Title: Mus musculus Gfpt1 Glutamine--fructose-6-phosphate aminotransferase [isomerizing] 1 (entries 1 to 196 of 392)

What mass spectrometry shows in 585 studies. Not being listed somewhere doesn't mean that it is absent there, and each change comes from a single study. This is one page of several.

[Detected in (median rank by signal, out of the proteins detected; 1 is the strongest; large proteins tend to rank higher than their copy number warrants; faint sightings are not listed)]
sublingual gland [#18 of 3900 (1 study)]
proximal colon [#37 of 5900 (1 study)]
distal colon [#43 of 6000 (1 study)]
colon epithelium (Mus musculus with Citrobacter rodentium) [#72 of 6300 (1 study)]
submandibular gland [#61 of 3900 (1 study)]
colon epithelial cells [#110 of 4700 (5 studies, 25 to 1300)]
colon [#140 of 3300 (12 studies, middle half 80 to 210)]
B16 cells [#190 of 5600 (1 study)]
colon secretory progenitor cells [#90 of 1100 (1 study)]
large intestine [#240 of 7300 (1 study)]
colonic mucus [#120 of 1500 (1 study)]
cecum [#200 of 4200 (1 study)]
Paneth cells (Mus musculus with Salmonella enterica) [#220 of 4600 (1 study)]
Paneth cells [#220 of 4600 (1 study)]
intestinal villus [#120 of 1000 (1 study)]
skin fibroblasts [#330 of 5400 (1 study)]
intestinal epithelial cells [#390 of 7300 (1 study)]
colon enterocytes [#190 of 1500 (1 study)]
N9 microglia [#410 of 6300 (1 study)]
gastric epithelial cells [#360 of 4400 (1 study)]
intestinal crypt (Paneth cell-enriched) [#180 of 1000 (1 study)]
lung fibroblasts [#480 of 7100 (1 study)]
hepatocellular carcinoma tumor [#190 of 1100 (1 study)]
lung tumor [#450 of 5500 (1 study)]
pancreatic islets [#480 of 5500 (7 studies, 250 to 800)]
lens fiber cells [#310 of 2300 (1 study)]
ileum [#260 of 1600 (3 studies, 120 to 420)]
B16-F10 cells [#570 of 7400 (1 study)]
intestinal organoids [#450 of 4600 (3 studies, 240 to 600)]
colon (Mus musculus with Citrobacter rodentium) [#500 of 4700 (1 study)]
jejunum [#500 of 4500 (4 studies, 400 to 1500)]
Th2 cells [#630 of 7200 (2 studies, 350 to 920)]
colon absorptive progenitor cells [#310 of 1600 (1 study)]
cortical astrocytes [#640 of 6500 (1 study)]
feces (microbial community with Mus musculus) [#140 of 310 (1 study)]
type II pneumocytes [#320 of 1600 (1 study)]
intestine [#610 of 6000 (4 studies, 310 to 2000)]
nucleus pulposus [#520 of 4300 (1 study)]
lymph node T cells [#670 of 7000 (1 study)]
pancreas [#570 of 4800 (4 studies, 330 to 960)]
B cells [#650 of 6000 (3 studies, 580 to 1700)]
lacrimal gland [#320 of 1500 (1 study)]
alveolar type 2 cells [#560 of 3700 (1 study)]
small intestine [#720 of 6000 (2 studies, 630 to 810)]
blood myeloid cells [#730 of 6000 (1 study)]
iKras PDAC cells [#670 of 5100 (1 study)]
MH22a cells [#750 of 6300 (1 study)]
pericytes [#670 of 5000 (1 study)]
immortalized bone marrow-derived macrophages [#680 of 5100 (3 studies, 350 to 2000)]
tear fluid [#360 of 1300 (2 studies, 340 to 380)]
LLC cells [#740 of 5500 (1 study)]
NSC-34 cells [#840 of 6300 (1 study)]
cancer-associated fibroblasts [#790 of 5500 (1 study)]
pancreatic cancer organoids [#760 of 5100 (1 study)]
cortical thymic epithelial cells [#580 of 2900 (1 study)]
fibroblasts [#860 of 6400 (2 studies, 580 to 1100)]
spinal cord neural stem cells [#790 of 5400 (1 study)]
intestinal crypts [#660 of 3800 (2 studies, 360 to 970)]
small intestine epithelium [#720 of 4200 (2 studies, 710 to 720)]
spermatocytes [#940 of 7000 (1 study)]
calvarial osteoblasts [#800 of 4800 (1 study)]
cytotoxic T cells [#940 of 6600 (5 studies, 770 to 1100)]
stomach [#1100 of 7700 (3 studies, 1000 to 1700)]
3T3-L1 adipocytes [#660 of 3000 (1 study)]
RAW264.7 cells (Mus musculus with Streptococcus suis) [#650 of 2800 (1 study)]
peritoneal mast cells [#840 of 4700 (1 study)]
posterior presomitic mesoderm [#1100 of 7400 (1 study)]
osteoclasts [#730 of 3400 (1 study)]
pancreatic epithelial cells [#920 of 5400 (1 study)]
embryo head [#1100 of 7400 (1 study)]
activated CD4+ T cells [#860 of 4600 (2 studies, 740 to 990)]
NIH-3T3 cells [#890 of 4900 (7 studies, 760 to 1600)]
lymph node fibroblastic reticular cells [#680 of 2800 (1 study)]
IMG microglial cells [#1200 of 7700 (2 studies, 910 to 1400)]
granulosa cells [#740 of 3200 (1 study)]
MutuDC cells [#1100 of 6400 (1 study)]
activated B cells [#1200 of 7800 (2 studies, 1000 to 1300)]
CLU177 cells [#860 of 4100 (1 study)]
somites [#1200 of 7500 (1 study)]
2-cell embryo [#650 of 2200 (1 study)]
colon crypt stem cells [#560 of 1600 (1 study)]
ileum (Mus musculus with Schistosoma mansoni) [#460 of 1100 (1 study)]
8-cell embryo [#620 of 1900 (4 studies, 510 to 960)]
MIN6 cells [#1100 of 5600 (2 studies, 800 to 1300)]
tenocytes [#1100 of 6200 (1 study)]
anterior presomitic mesoderm [#1300 of 7500 (1 study)]
muscle stem cells [#1200 of 6900 (1 study)]
head [#1100 of 5800 (1 study)]
natural killer cells [#1000 of 4600 (2 studies, 740 to 1300)]
brainstem [#1100 of 5000 (2 studies, 220 to 1900)]
diaphragm [#1200 of 6100 (1 study)]
MPC3 cells [#790 of 2500 (1 study)]
full-grown oocytes [#880 of 3200 (2 studies, 880 to 890)]
E0771 cells [#1200 of 6000 (1 study)]
activated splenocytes [#1100 of 5000 (1 study)]
oocytes [#950 of 3600 (5 studies, 640 to 3200)]
Th17 cells [#1100 of 4600 (2 studies, 780 to 1400)]
round spermatids [#1200 of 6100 (2 studies, 910 to 1600)]
BV-2 cells [#1200 of 6000 (5 studies, 820 to 1700)]
Hepa 1-6 cells [#1200 of 6100 (2 studies, 740 to 1700)]
testis [#1200 of 5200 (9 studies, middle half 970 to 1500)]
immortalized macrophages [#1100 of 4900 (1 study)]
late 2-cell embryo [#1200 of 5200 (2 studies, 1100 to 1200)]
bone marrow inflammatory monocytes [#1300 of 6700 (1 study)]
prostate [#910 of 3100 (2 studies, 740 to 1100)]
tail tendon [#790 of 2300 (1 study)]
BMA3.1A7 cells [#1200 of 5500 (1 study)]
mast cells [#1400 of 6600 (1 study)]
KPK cells [#1000 of 3700 (1 study)]
MII oocytes [#1200 of 5200 (3 studies, 710 to 1400)]
4-cell embryo [#700 of 1700 (4 studies, 540 to 1000)]
embryonic fibroblasts [#1200 of 5000 (25 studies, middle half 980 to 1400)]
pancreatic cancer cells [#1400 of 7100 (1 study)]
feces [#540 of 990 (1 study)]
intestinal smooth muscle [#540 of 960 (1 study)]
CD8+ T cells [#1400 of 6500 (15 studies, middle half 1100 to 2000)]
TtT/GF cells [#770 of 2000 (1 study)]
lung tumor-derived cells [#760 of 1800 (1 study)]
morula [#880 of 2400 (4 studies, 680 to 2000)]
sperm [#1200 of 4600 (2 studies, 950 to 1500)]
neuroblastoma tumor [#1700 of 8200 (2 studies, 1400 to 1900)]
Ba/F3 cells [#1300 of 4900 (3 studies, 1200 to 1400)]
NCU10K cells [#1100 of 3600 (1 study)]
blood progenitor cells [#1700 of 8300 (1 study)]
late 1-cell embryo [#1300 of 5200 (2 studies, 1300 to 1400)]
colon tuft cells [#540 of 830 (1 study)]
embryo [#1400 of 5400 (2 studies)]
C2C12 cells [#1500 of 6100 (2 studies, 1200 to 1800)]
preosteoclasts [#1400 of 5600 (1 study)]
mini-oocytes [#1500 of 6000 (1 study)]
1-cell embryo [#870 of 2000 (2 studies, 800 to 940)]
Pfa1 cells [#1200 of 4100 (1 study)]
RAW264.7 cells [#1400 of 5100 (4 studies, 820 to 1700)]
lens [#1100 of 3100 (2 studies, 940 to 1200)]
spinal cord macrophages [#1800 of 8400 (1 study)]
ML-1 cells [#1700 of 7000 (1 study)]
T-cell blasts [#1300 of 4100 (1 study)]
subcutaneous adipose tissue [#1900 of 8700 (1 study)]
spinal cord stem cell cultures [#1400 of 4900 (1 study)]
cultured microglia [#1700 of 7000 (1 study)]
germinal vesicle oocytes [#1200 of 3800 (2 studies, 910 to 1600)]
LM3 cells [#1500 of 5800 (1 study)]
T cells [#1600 of 6100 (3 studies, 710 to 1700)]
quadriceps muscle [#1300 of 4000 (1 study)]
lung adenocarcinoma cells [#1500 of 5500 (1 study)]
MEF cells [#1500 of 5100 (1 study)]
γδT17 cells [#1600 of 6100 (1 study)]
cortical neurons (Mus musculus with West Nile virus) [#1500 of 4800 (1 study)]
visceral adipose tissue [#2000 of 8700 (1 study)]
CD4+ T cells [#1800 of 7100 (7 studies, 870 to 3000)]
spleen [#1800 of 6600 (11 studies, middle half 1300 to 2700)]
kidney [#1700 of 5700 (21 studies, middle half 1500 to 2100)]
small cell lung cancer cells [#1700 of 5700 (1 study)]
Hoxb8-FL cells [#1100 of 2600 (1 study)]
hepatocytes [#1700 of 5400 (4 studies, 850 to 3600)]
reprogrammed hepatocytes [#1400 of 3800 (1 study)]
neural progenitor cells [#1600 of 4600 (2 studies, 730 to 2400)]
naive CD8+ T cells [#1600 of 4700 (2 studies, 1400 to 1800)]
peritoneal exudate cells [#1600 of 4700 (1 study)]
retinal progenitor cells [#1600 of 4700 (1 study)]
spleen T cells [#1400 of 3300 (1 study)]
activated T cells [#1100 of 2300 (1 study)]
podocytes [#2000 of 7400 (1 study)]
bone marrow-derived macrophages [#1800 of 5600 (10 studies, middle half 1600 to 2000)]
thymus [#2100 of 7800 (3 studies, 1400 to 2100)]
Neuro-2a cells [#2000 of 6900 (3 studies, 1100 to 2500)]
spleen B cells [#1900 of 5900 (2 studies, 1800 to 1900)]
lung [#1900 of 6000 (16 studies, middle half 1600 to 2300)]
lineage-negative bone marrow cells [#1500 of 4000 (1 study)]
bone marrow neutrophils [#1600 of 4000 (3 studies, 780 to 2200)]
oocytes and preimplantation embryos [#1300 of 2600 (1 study)]
metaphase II oocytes [#1000 of 1600 (1 study)]
AML12 cells [#1600 of 4100 (3 studies, 1600 to 1800)]
skeletal muscle [#2000 of 6500 (3 studies, 1500 to 3000)]
cortical cultures [#1600 of 4200 (1 study)]
thalamus [#2400 of 8800 (1 study)]
alveolar macrophages [#1600 of 4000 (1 study)]
back skin [#1500 of 3600 (1 study)]
mIMCD-3 cells [#1800 of 5100 (2 studies, 1700 to 1900)]
peritoneal macrophages [#2100 of 6800 (1 study)]
lung neutrophils [#1600 of 4000 (2 studies, 740 to 2500)]
blood plasma [#1300 of 2400 (1 study)]
kidney medullary cells [#1700 of 4200 (1 study)]
neural stem cells [#2100 of 6500 (2 studies, 1500 to 2600)]
cecal submucosal edema [#1200 of 2100 (1 study)]
hepatoma cells [#2500 of 8600 (1 study)]
preCFU-E bone marrow progenitors [#1800 of 4400 (1 study)]
blastocyst [#1800 of 4400 (3 studies, 1700 to 2800)]
ovary [#2300 of 6900 (2 studies, 1800 to 2700)]
forepaw [#1600 of 3500 (1 study)]
cortical cultures (Mus musculus with Human alphaherpesvirus 1) [#1800 of 4100 (1 study)]
bone marrow [#2200 of 6200 (3 studies, 1700 to 2500)]
gonadal white adipocytes [#2400 of 7600 (1 study)]
neocortex [#2000 of 5100 (1 study)]
bone marrow-derived dendritic cells [#1600 of 3200 (1 study)]
astrocytes [#2300 of 6800 (2 studies, 2300 to 2400)]